Metabolites identified in fetal mouse brain at embryonic day 17.5 (saline-injected dams)

Brains were taken from mouse fetuses at embryonic day 17.5, late in gestation, whose mothers had received a saline injection. These fetuses are the control group of a maternal immune activation study, in which pregnant dams are usually given an immune stimulant to mimic infection during pregnancy. Compounds were named by matching LC-MS/MS fragment spectra against reference libraries.

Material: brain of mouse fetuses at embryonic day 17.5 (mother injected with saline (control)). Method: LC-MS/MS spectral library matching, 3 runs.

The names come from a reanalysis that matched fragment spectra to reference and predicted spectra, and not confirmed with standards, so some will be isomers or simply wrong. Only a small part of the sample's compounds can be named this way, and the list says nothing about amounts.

Glutamic acid: found in 3 of 3 runs; Inosine: found in 3 of 3 runs; N6-Succinyl-AMP: found in 3 of 3 runs; N6-Succinyladenosine: found in 3 of 3 runs; Tyrosine: found in 3 of 3 runs; Pantothenic acid: found in 2 of 3 runs.

Besides glutamate, the main excitatory neurotransmitter, the matches include several purine-pathway compounds: inosine, adenylosuccinate (N6-succinyl-AMP), an intermediate of de novo AMP synthesis, and its dephosphorylated form N6-succinyladenosine. Spectral matching picks up only a small fraction of the metabolites present.